## GPI inositol-deacylase (Pgap1) in Rattus norvegicus

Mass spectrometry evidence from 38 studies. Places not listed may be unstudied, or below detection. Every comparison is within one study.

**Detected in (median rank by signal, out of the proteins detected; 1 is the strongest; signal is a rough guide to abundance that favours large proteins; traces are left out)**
• cortical neurons: #800 of 3300 (2 studies, 300 to 1300)
• oligodendrocyte precursor cells: #920 of 3400 (1 study)
• INS-1 832/13 cells: #1000 of 3200 (1 study)
• INS-1E cells: #1600 of 6300 (2 studies, 1300 to 1900)
• medial amygdala: #1600 of 4500 (1 study)
• neurointermediate lobe of pituitary: #2100 of 7400 (2 studies, 1400 to 2900)
• lateral septum: #1600 of 3800 (1 study)
• biotube graft: #1000 of 1600 (1 study)
• INS-1 cells: #1900 of 5000 (1 study)
• frontal cortex: #2100 of 5800 (2 studies, 1900 to 2300)
• hippocampus: #2100 of 5600 (5 studies, 1300 to 2700)
• medial prefrontal cortex: #2000 of 4500 (1 study)
• nucleus accumbens: #2500 of 5900 (2 studies, 1200 to 3800)
• cultured neuronal cells: #2600 of 6300 (1 study)
• Sertoli cells: #2300 of 4400 (1 study)
• submandibular gland: #2500 of 4700 (1 study)
• spinal cord: #2900 of 5700 (2 studies, 1600 to 4100)
• NR8383 cells: #3000 of 6000 (1 study)
• brain: #2500 of 3600 (4 studies, 800 to 3200)
• heart: #4200 of 6700 (1 study)
• kidney tubules: #4000 of 5900 (1 study)
• kidney: #4600 of 7600 (2 studies, 4300 to 5000)

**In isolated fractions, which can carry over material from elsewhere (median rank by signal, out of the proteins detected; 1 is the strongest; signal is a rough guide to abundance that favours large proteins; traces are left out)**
• cultured neurons, membranes: #250 of 2300 (1 study)
• INS-1E cells, membranes: #800 of 9300 (1 study)
• frontal cortex, synaptosomes: #1400 of 6700 (1 study)
• INS-1E cells, nucleus: #2500 of 9300 (1 study)

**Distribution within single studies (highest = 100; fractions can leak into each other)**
• fractions of INS-1E cells: membranes 100, whole 34, nucleus 23

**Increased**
• neonatal rat ventricular myocytes in culture | Tbx18 transduction vs GFP transduction | 1.3x (n=5)
• spinal cord of adult Sprague-Dawley rats | cryoapplication spinal cord injury site vs intact (15 h) | 1.6x (n=2)

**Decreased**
• membrane-enriched fraction of rat L6 myoblast cell line differentiated into myotubes | 3 days of differentiation vs undifferentiated myoblasts | 1.5x (n=3)
• membrane-enriched fraction of rat L6 myoblast cell line differentiated into myotubes | 7-day myotubes vs undifferentiated myoblasts | 1.8x (n=3)

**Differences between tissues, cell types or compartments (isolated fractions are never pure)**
• Rattus norvegicus brain | synaptic vesicle fraction vs synaptosome fraction | 3.4x higher (n=3)
• Rattus norvegicus INS-1E cells | membrane fraction vs total lysate | 2.3x higher (n=3)
• Rattus norvegicus INS-1E cells | nucleus vs total lysate | 1.6x lower (n=3)